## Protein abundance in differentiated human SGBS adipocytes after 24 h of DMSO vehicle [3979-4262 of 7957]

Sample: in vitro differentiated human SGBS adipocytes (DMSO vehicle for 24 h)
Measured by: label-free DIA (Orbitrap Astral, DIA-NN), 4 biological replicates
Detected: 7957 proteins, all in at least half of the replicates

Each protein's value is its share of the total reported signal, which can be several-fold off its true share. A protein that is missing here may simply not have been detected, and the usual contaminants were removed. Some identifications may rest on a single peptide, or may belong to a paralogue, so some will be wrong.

| rank | gene | name | abundance (ppm) |
| --- | --- | --- | --- |
| 3979 | PRRT4 | Proline-rich transmembrane protein 4 | 12 |
| 3980 | RALGAPA1 | Ral GTPase-activating protein subunit alpha-1 | 12 |
| 3981 | TOR1B | Torsin-1B | 12 |
| 3982 | SH3D19 | SH3 domain-containing protein 19 | 12 |
| 3983 | DHX16 | Pre-mRNA-splicing factor ATP-dependent RNA helicase DHX16 | 12 |
| 3984 | SCAF11 | Protein SCAF11 | 12 |
| 3985 | OSTM1 | Osteopetrosis-associated transmembrane protein 1 | 12 |
| 3986 | KCMF1 | E3 ubiquitin-protein ligase KCMF1 | 12 |
| 3987 | SLC39A7 | Zinc transporter SLC39A7 | 12 |
| 3988 | NDUFAF8 | NADH dehydrogenase [ubiquinone] 1 alpha subcomplex assembly factor 8 | 12 |
| 3989 | TAMM41 | Phosphatidate cytidylyltransferase, mitochondrial | 12 |
| 3990 | PHAX | Phosphorylated adapter RNA export protein | 12 |
| 3991 | PPIL3 | Peptidyl-prolyl cis-trans isomerase-like 3 | 12 |
| 3992 | ROBO1 | Roundabout homolog 1 | 12 |
| 3993 | NRAC | Nutritionally-regulated adipose and cardiac enriched protein homolog | 12 |
| 3994 | SPRYD7 | SPRY domain-containing protein 7 | 12 |
| 3995 | CASP4 | Caspase-4 | 11 |
| 3996 | PPP1R14A | Protein phosphatase 1 regulatory subunit 14A | 11 |
| 3997 | METTL5 | rRNA N(6)-adenosine-methyltransferase METTL5 | 11 |
| 3998 | FOXRED1 | FAD-dependent oxidoreductase domain-containing protein 1 | 11 |
| 3999 | HNMT | Histamine N-methyltransferase | 11 |
| 4000 | VPS28 | Vacuolar protein sorting-associated protein 28 homolog | 11 |
| 4001 | ATM | Serine-protein kinase ATM | 11 |
| 4002 | SGPP1 | Sphingosine-1-phosphate phosphatase 1 | 11 |
| 4003 | MTMR2 | Phosphatidylinositol-3,5-bisphosphate 3-phosphatase MTMR2 | 11 |
| 4004 | HIP1 | Huntingtin-interacting protein 1 | 11 |
| 4005 | GGCX | Vitamin K-dependent gamma-carboxylase | 11 |
| 4006 | GAMT | Guanidinoacetate N-methyltransferase | 11 |
| 4007 | CDC42EP1 | Cdc42 effector protein 1 | 11 |
| 4008 | HMGB3 | High mobility group protein B3 | 11 |
| 4009 | SERINC1 | Serine incorporator 1 | 11 |
| 4010 | GLCE | D-glucuronyl C5-epimerase | 11 |
| 4011 | FBXO9 | F-box only protein 9 | 11 |
| 4012 | TBL1XR1 | F-box-like/WD repeat-containing protein TBL1XR1 | 11 |
| 4013 | COQ7 | NADPH-dependent 3-demethoxyubiquinone 3-hydroxylase, mitochondrial | 11 |
| 4014 | PDZD8 | PDZ domain-containing protein 8 | 11 |
| 4015 | PIK3C2A | Phosphatidylinositol 4-phosphate 3-kinase C2 domain-containing subunit alpha | 11 |
| 4016 | PIP4P2 | Type 2 phosphatidylinositol 4,5-bisphosphate 4-phosphatase | 11 |
| 4017 | PPIP5K1 | Inositol hexakisphosphate and diphosphoinositol-pentakisphosphate kinase 1 | 11 |
| 4018 | GOLM2 | Protein GOLM2 | 11 |
| 4019 | CMC1 | COX assembly mitochondrial protein homolog | 11 |
| 4020 | TMX4 | Thioredoxin-related transmembrane protein 4 | 11 |
| 4021 | CDK6 | Cyclin-dependent kinase 6 | 11 |
| 4022 | CTNNA2 | Catenin alpha-2 | 11 |
| 4023 | CD2AP | CD2-associated protein | 11 |
| 4024 | CTDP1 | RNA polymerase II subunit A C-terminal domain phosphatase | 11 |
| 4025 | REPS1 | RalBP1-associated Eps domain-containing protein 1 | 11 |
| 4026 | MAP4K5 | Mitogen-activated protein kinase kinase kinase kinase 5 | 11 |
| 4027 | TPST1 | Protein-tyrosine sulfotransferase 1 | 11 |
| 4028 | PFN3 | Profilin-3 | 11 |
| 4029 | HOOK3 | Protein Hook homolog 3 | 11 |
| 4030 | CERCAM | Inactive glycosyltransferase 25 family member 3 | 11 |
| 4031 | STK24 | Serine/threonine-protein kinase 24 | 11 |
| 4032 | SMARCA2 | SWI/SNF-related matrix-associated actin-dependent regulator of chromatin subfamily A member 2 | 11 |
| 4033 | TANGO6 | Transport and Golgi organization protein 6 homolog | 11 |
| 4034 | RBM17 | Splicing factor 45 | 11 |
| 4035 | FMNL2 | Formin-like protein 2 | 11 |
| 4036 | COPS7B | COP9 signalosome complex subunit 7b | 11 |
| 4037 | GXYLT2 | Glucoside xylosyltransferase 2 | 11 |
| 4038 | ARMC8 | Armadillo repeat-containing protein 8 | 11 |
| 4039 | ANKMY2 | Ankyrin repeat and MYND domain-containing protein 2 | 11 |
| 4040 | GUF1 | Translation factor GUF1, mitochondrial | 11 |
| 4041 | PPP1R1B | Protein phosphatase 1 regulatory subunit 1B | 11 |
| 4042 | TMEM41A | Transmembrane protein 41A | 11 |
| 4043 | KPNA7 | Importin subunit alpha-8 | 11 |
| 4044 | MTG1 | Mitochondrial ribosome-associated GTPase 1 | 11 |
| 4045 | USP30 | Ubiquitin carboxyl-terminal hydrolase 30 | 11 |
| 4046 | NCKIPSD | NCK-interacting protein with SH3 domain | 11 |
| 4047 | OSTF1 | Osteoclast-stimulating factor 1 | 11 |
| 4048 | PGGT1B | Geranylgeranyl transferase type-1 subunit beta | 11 |
| 4049 | SEPTIN5 | Septin-5 | 11 |
| 4050 | ZFYVE16 | Zinc finger FYVE domain-containing protein 16 | 11 |
| 4051 | NKRF | NF-kappa-B-repressing factor | 11 |
| 4052 | TBC1D10A | TBC1 domain family member 10A | 11 |
| 4053 | ASCC2 | Activating signal cointegrator 1 complex subunit 2 | 11 |
| 4054 | TRIM16 | Tripartite motif-containing protein 16 | 11 |
| 4055 | GFOD1 | Glucose-fructose oxidoreductase domain-containing protein 1 | 11 |
| 4056 | PEA15 | Astrocytic phosphoprotein PEA-15 | 11 |
| 4057 | AHCYL2 | Adenosylhomocysteinase 3 | 11 |
| 4058 | TMEM186 | Transmembrane protein 186 | 11 |
| 4059 | STXBP2 | Syntaxin-binding protein 2 | 11 |
| 4060 | GLMN | Glomulin | 11 |
| 4061 | CRTC2 | CREB-regulated transcription coactivator 2 | 11 |
| 4062 | RSRC1 | Serine/Arginine-related protein 53 | 11 |
| 4063 | SLC4A4 | Electrogenic sodium bicarbonate cotransporter 1 | 11 |
| 4064 | FOXJ3 | Forkhead box protein J3 | 11 |
| 4065 | ITGA4 | Integrin alpha-4 | 11 |
| 4066 | DCN | Decorin | 11 |
| 4067 | SLC38A7 | Sodium-coupled neutral amino acid transporter 7 | 11 |
| 4068 | ABCA8 | ABC-type organic anion transporter ABCA8 | 11 |
| 4069 | CSTF3 | Cleavage stimulation factor subunit 3 | 11 |
| 4070 | CTBP2 | C-terminal-binding protein 2 | 11 |
| 4071 | SRGAP2 | SLIT-ROBO Rho GTPase-activating protein 2 | 11 |
| 4072 | SMAD4 | Mothers against decapentaplegic homolog 4 | 11 |
| 4073 | WDR45B | WD repeat domain phosphoinositide-interacting protein 3 | 11 |
| 4074 | BCR | Breakpoint cluster region protein | 11 |
| 4075 | CPEB2 | Cytoplasmic polyadenylation element-binding protein 2 | 11 |
| 4076 | NUP160 | Nuclear pore complex protein Nup160 | 11 |
| 4077 | ILRUN | Protein ILRUN | 11 |
| 4078 | DAPK3 | Death-associated protein kinase 3 | 11 |
| 4079 | NUB1 | NEDD8 ultimate buster 1 | 11 |
| 4080 | TTC39C | Tetratricopeptide repeat protein 39C | 11 |
| 4081 | PTPRK | Receptor-type tyrosine-protein phosphatase kappa | 11 |
| 4082 | SESN1 | Sestrin-1 | 11 |
| 4083 | EOGT | EGF domain-specific O-linked N-acetylglucosamine transferase | 11 |
| 4084 | WDR11 | WD repeat-containing protein 11 | 11 |
| 4085 | SEPTIN8 | Septin-8 | 11 |
| 4086 | THUMPD3 | tRNA (guanine(6)-N(2))-methyltransferase THUMP3 | 11 |
| 4087 | TCAF1 | TRPM8 channel-associated factor 1 | 11 |
| 4088 | CCND1 | G1/S-specific cyclin-D1 | 11 |
| 4089 | USP10 | Ubiquitin carboxyl-terminal hydrolase 10 | 11 |
| 4090 | TGFBRAP1 | Transforming growth factor-beta receptor-associated protein 1 | 11 |
| 4091 | IMPACT | Protein IMPACT | 11 |
| 4092 | PTBP3 | Polypyrimidine tract-binding protein 3 | 11 |
| 4093 | CHCHD10 | Coiled-coil-helix-coiled-coil-helix domain-containing protein 10, mitochondrial | 11 |
| 4094 | TCAIM | T-cell activation inhibitor, mitochondrial | 11 |
| 4095 | ERBIN | Erbin | 11 |
| 4096 | RAB34 | Ras-related protein Rab-34 | 11 |
| 4097 | HOMEZ | Homeobox and leucine zipper protein Homez | 11 |
| 4098 | OSGEPL1 | tRNA N6-adenosine threonylcarbamoyltransferase, mitochondrial | 11 |
| 4099 | AFG1L | AFG1-like ATPase | 11 |
| 4100 | TRAF7 | E3 ubiquitin-protein ligase TRAF7 | 11 |
| 4101 | PXN | Paxillin | 11 |
| 4102 | SNX21 | Sorting nexin-21 | 11 |
| 4103 | NUFIP2 | FMR1-interacting protein NUFIP2 | 11 |
| 4104 | PLSCR4 | Phospholipid scramblase 4 | 11 |
| 4105 | CTNNBL1 | Beta-catenin-like protein 1 | 11 |
| 4106 | CHKA | Choline kinase alpha | 11 |
| 4107 | BPGM | Bisphosphoglycerate mutase | 11 |
| 4108 | MVB12A | Multivesicular body subunit 12A | 11 |
| 4109 | RAB4A | Ras-related protein Rab-4A | 11 |
| 4110 | MTPAP | Poly(A) RNA polymerase, mitochondrial | 11 |
| 4111 | TMEM184C | Transmembrane protein 184C | 11 |
| 4112 | TRAPPC2L | Trafficking protein particle complex subunit 2-like protein | 11 |
| 4113 | SRSF10 | Serine/arginine-rich splicing factor 10 | 11 |
| 4114 | SRPX | Sushi repeat-containing protein SRPX | 11 |
| 4115 | AKAP1 | A-kinase anchor protein 1, mitochondrial | 11 |
| 4116 | P3H3 | Prolyl 3-hydroxylase 3 | 11 |
| 4117 | NMD3 | 60S ribosomal export protein NMD3 | 11 |
| 4118 | ATP11C | Phospholipid-transporting ATPase IG | 11 |
| 4119 | RNF25 | E3 ubiquitin-protein ligase RNF25 | 11 |
| 4120 | LARP6 | La-related protein 6 | 11 |
| 4121 | NATD1 | Protein NATD1 | 11 |
| 4122 | MAN1A2 | Mannosyl-oligosaccharide 1,2-alpha-mannosidase IB | 11 |
| 4123 | TRIM21 | E3 ubiquitin-protein ligase TRIM21 | 11 |
| 4124 | SNRNP40 | U5 small nuclear ribonucleoprotein 40 kDa protein | 11 |
| 4125 | UBE2A | Ubiquitin-conjugating enzyme E2 A | 11 |
| 4126 | HOOK2 | Protein Hook homolog 2 | 11 |
| 4127 | RAB17 | Ras-related protein Rab-17 | 11 |
| 4128 | TIMP1 | Metalloproteinase inhibitor 1 | 11 |
| 4129 | SZRD1 | SUZ RNA-binding domain-containing | 11 |
| 4130 | ZC3H11A | Zinc finger CCCH domain-containing protein 11A | 11 |
| 4131 | FARP2 | FERM, ARHGEF and pleckstrin domain-containing protein 2 | 11 |
| 4132 | TRAPPC11 | Trafficking protein particle complex subunit 11 | 11 |
| 4133 | UCK2 | Uridine-cytidine kinase 2 | 11 |
| 4134 | APC | Adenomatous polyposis coli protein | 11 |
| 4135 | CFAP20 | Cilia- and flagella-associated protein 20 | 10 |
| 4136 | PDPK1 | 3-phosphoinositide-dependent protein kinase 1 | 10 |
| 4137 | KIF16B | Kinesin-like protein KIF16B | 10 |
| 4138 | PDCD5 | Programmed cell death protein 5 | 10 |
| 4139 | CMTR2 | Cap-specific mRNA (nucleoside-2'-O-)-methyltransferase 2 | 10 |
| 4140 | U2SURP | U2 snRNP-associated SURP motif-containing protein | 10 |
| 4141 | POP1 | Ribonucleases P/MRP protein subunit POP1 | 10 |
| 4142 | PXDC1 | PX domain-containing protein 1 | 10 |
| 4143 | CEBPA | CCAAT/enhancer-binding protein alpha | 10 |
| 4144 | TBC1D23 | TBC1 domain family member 23 | 10 |
| 4145 | MT-ND3 | NADH-ubiquinone oxidoreductase chain 3 | 10 |
| 4146 | SEPHS1 | Selenide, water dikinase 1 | 10 |
| 4147 | GSTT2/GSTT2B | Glutathione S-transferase theta-2 | 10 |
| 4148 | TANC2 | Protein TANC2 | 10 |
| 4149 | PUS1 | Pseudouridylate synthase 1 homolog | 10 |
| 4150 | AGPAT3 | 1-acyl-sn-glycerol-3-phosphate acyltransferase gamma | 10 |
| 4151 | FBXO17 | F-box only protein 17 | 10 |
| 4152 | NDUFB11 | NADH dehydrogenase [ubiquinone] 1 beta subcomplex subunit 11, mitochondrial | 10 |
| 4153 | ENG | Endoglin | 10 |
| 4154 | PLPP7 | Inactive phospholipid phosphatase 7 | 10 |
| 4155 | MYL6 | Myosin light polypeptide 6 | 10 |
| 4156 | DNAJC30 | DnaJ homolog subfamily C member 30, mitochondrial | 10 |
| 4157 | LLGL1 | Lethal(2) giant larvae protein homolog 1 | 10 |
| 4158 | RPP40 | Ribonuclease P protein subunit p40 | 10 |
| 4159 | PRRC2A | Protein PRRC2A | 10 |
| 4160 | CC2D1A | Coiled-coil and C2 domain-containing protein 1A | 10 |
| 4161 | AP5Z1 | AP-5 complex subunit zeta-1 | 10 |
| 4162 | PCIF1 | mRNA (2'-O-methyladenosine-N(6)-)-methyltransferase | 10 |
| 4163 | EMILIN1 | EMILIN-1 | 10 |
| 4164 | ARMH3 | Armadillo-like helical domain-containing protein 3 | 10 |
| 4165 | UBQLN2 | Ubiquilin-2 | 10 |
| 4166 | RABL2B | Rab-like protein 2B | 10 |
| 4167 | PAXX | Protein PAXX | 10 |
| 4168 | LRIG1 | Leucine-rich repeats and immunoglobulin-like domains protein 1 | 10 |
| 4169 | PARP10 | Protein mono-ADP-ribosyltransferase PARP10 | 10 |
| 4170 | NXT2 | NTF2-related export protein 2 | 10 |
| 4171 | CNOT9 | CCR4-NOT transcription complex subunit 9 | 10 |
| 4172 | PLAAT3 | Phospholipase A and acyltransferase 3 | 10 |
| 4173 | HABP4 | Intracellular hyaluronan-binding protein 4 | 10 |
| 4174 | MICALL2 | MICAL-like protein 2 | 10 |
| 4175 | SGK2 | Serine/threonine-protein kinase Sgk2 | 10 |
| 4176 | TMEM41B | Transmembrane protein 41B | 10 |
| 4177 | DPF2 | Zinc finger protein ubi-d4 | 10 |
| 4178 | NUDT3 | Diphosphoinositol polyphosphate phosphohydrolase 1 | 10 |
| 4179 | SLC17A5 | Sialin | 10 |
| 4180 | LTN1 | E3 ubiquitin-protein ligase listerin | 10 |
| 4181 | ISCA1 | Iron-sulfur cluster assembly 1 homolog, mitochondrial | 10 |
| 4182 | METAP1D | Methionine aminopeptidase 1D, mitochondrial | 10 |
| 4183 | FGGY | FGGY carbohydrate kinase domain-containing protein | 10 |
| 4184 | ATF6 | Cyclic AMP-dependent transcription factor ATF-6 alpha | 10 |
| 4185 | ZEB2 | Zinc finger E-box-binding homeobox 2 | 10 |
| 4186 | EVI5L | EVI5-like protein | 10 |
| 4187 | ARFGAP1 | ADP-ribosylation factor GTPase-activating protein 1 | 10 |
| 4188 | SLC25A17 | Peroxisomal membrane protein PMP34 | 10 |
| 4189 | RNPEPL1 | Aminopeptidase RNPEPL1 | 10 |
| 4190 | MARS2 | Methionine--tRNA ligase, mitochondrial | 10 |
| 4191 | SLTM | SAFB-like transcription modulator | 10 |
| 4192 | OCIAD2 | OCIA domain-containing protein 2 | 9.9 |
| 4193 | TRAPPC13 | Trafficking protein particle complex subunit 13 | 9.9 |
| 4194 | ALKBH5 | RNA demethylase ALKBH5 | 9.9 |
| 4195 | CORO2B | Coronin-2B | 9.9 |
| 4196 | NOPCHAP1 | NOP protein chaperone 1 | 9.9 |
| 4197 | NUP37 | Nucleoporin Nup37 | 9.9 |
| 4198 | GLRX2 | Glutaredoxin-2, mitochondrial | 9.9 |
| 4199 | HECTD1 | E3 ubiquitin-protein ligase HECTD1 | 9.9 |
| 4200 | ATP6V0A2 | V-type proton ATPase 116 kDa subunit a 2 | 9.9 |
| 4201 | POMGNT2 | Protein O-linked-mannose beta-1,4-N-acetylglucosaminyltransferase 2 | 9.9 |
| 4202 | LSM7 | U6 snRNA-associated Sm-like protein LSm7 | 9.9 |
| 4203 | TMEM63B | Mechanosensitive cation channel TMEM63B | 9.9 |
| 4204 | COMMD1 | COMM domain-containing protein 1 | 9.9 |
| 4205 | MRPL10 | Large ribosomal subunit protein uL10m | 9.9 |
| 4206 | PRPF4 | U4/U6 small nuclear ribonucleoprotein Prp4 | 9.8 |
| 4207 | ATP5IF1 | ATPase inhibitor, mitochondrial | 9.8 |
| 4208 | FIP1L1 | Pre-mRNA 3'-end-processing factor FIP1 | 9.8 |
| 4209 | ERC1 | ELKS/Rab6-interacting/CAST family member 1 | 9.8 |
| 4210 | BRD4 | Bromodomain-containing protein 4 | 9.8 |
| 4211 | ADAM12 | Disintegrin and metalloproteinase domain-containing protein 12 | 9.8 |
| 4212 | VLDLR | Very low-density lipoprotein receptor | 9.8 |
| 4213 | TAOK3 | Serine/threonine-protein kinase TAO3 | 9.8 |
| 4214 | PSME4 | Proteasome activator complex subunit 4 | 9.8 |
| 4215 | SNAP29 | Synaptosomal-associated protein 29 | 9.8 |
| 4216 | WDR7 | WD repeat-containing protein 7 | 9.8 |
| 4217 | SDC2 | Syndecan-2 | 9.8 |
| 4218 | BOLA3 | BolA-like protein 3 | 9.8 |
| 4219 | STK3 | Serine/threonine-protein kinase 3 | 9.8 |
| 4220 | NEO1 | Neogenin | 9.8 |
| 4221 | MAEA | E3 ubiquitin-protein transferase MAEA | 9.8 |
| 4222 | TRIM13 | E3 ubiquitin-protein ligase TRIM13 | 9.7 |
| 4223 | ABL1 | Tyrosine-protein kinase ABL1 | 9.7 |
| 4224 | GTPBP4 | GTP-binding protein 4 | 9.7 |
| 4225 | SMARCC1 | SWI/SNF complex subunit SMARCC1 | 9.7 |
| 4226 | SYMPK | Symplekin | 9.7 |
| 4227 | DNAJC1 | DnaJ homolog subfamily C member 1 | 9.7 |
| 4228 | ELMO2 | Engulfment and cell motility protein 2 | 9.7 |
| 4229 | ST3GAL1 | CMP-N-acetylneuraminate-beta-galactosamide-alpha-2,3-sialyltransferase 1 | 9.7 |
| 4230 | MTM1 | Myotubularin | 9.7 |
| 4231 | YTHDF1 | YTH domain-containing family protein 1 | 9.7 |
| 4232 | XPO4 | Exportin-4 | 9.7 |
| 4233 | RNF2 | E3 ubiquitin-protein ligase RING2 | 9.7 |
| 4234 | EPG5 | Ectopic P granules protein 5 homolog | 9.7 |
| 4235 | PANK1 | Pantothenate kinase 1 | 9.6 |
| 4236 | TBC1D2B | TBC1 domain family member 2B | 9.6 |
| 4237 | PEX2 | Peroxisome biogenesis factor 2 | 9.6 |
| 4238 | TOMM40L | Mitochondrial import receptor subunit TOM40B | 9.6 |
| 4239 | CIDEC | Lipid transferase CIDEC | 9.6 |
| 4240 | OSBPL2 | Oxysterol-binding protein-related protein 2 | 9.6 |
| 4241 | HPS3 | BLOC-2 complex member HPS3 | 9.6 |
| 4242 | IFI16 | Gamma-interferon-inducible protein 16 | 9.6 |
| 4243 | NUDCD2 | NudC domain-containing protein 2 | 9.6 |
| 4244 | RPL26L1 | Ribosomal protein uL24-like | 9.5 |
| 4245 | SNX30 | Sorting nexin-30 | 9.5 |
| 4246 | HERC1 | Probable E3 ubiquitin-protein ligase HERC1 | 9.5 |
| 4247 | B3GLCT | Beta-1,3-glucosyltransferase | 9.5 |
| 4248 | CASP8 | Caspase-8 | 9.5 |
| 4249 | ATRAID | All-trans retinoic acid-induced differentiation factor | 9.5 |
| 4250 | DAB2IP | Disabled homolog 2-interacting protein | 9.5 |
| 4251 | SLC25A19 | Mitochondrial thiamine pyrophosphate carrier | 9.5 |
| 4252 | KIF13B | Kinesin-like protein KIF13B | 9.5 |
| 4253 | AAMDC | Mth938 domain-containing protein | 9.5 |
| 4254 | VPS52 | Vacuolar protein sorting-associated protein 52 homolog | 9.5 |
| 4255 | CHTOP | Chromatin target of PRMT1 protein | 9.5 |
| 4256 | BHMT2 | S-methylmethionine--homocysteine S-methyltransferase BHMT2 | 9.5 |
| 4257 | SMARCA1 | SWI/SNF-related matrix-associated actin-dependent regulator of chromatin subfamily A member 1 | 9.5 |
| 4258 | UBAC2 | Ubiquitin-associated domain-containing protein 2 | 9.5 |
| 4259 | CTBS | Di-N-acetylchitobiase | 9.4 |
| 4260 | ATG9A | Autophagy-related protein 9A | 9.4 |
| 4261 | FLYWCH2 | FLYWCH family member 2 | 9.4 |
| 4262 | SYNGR1 | Synaptogyrin-1 | 9.4 |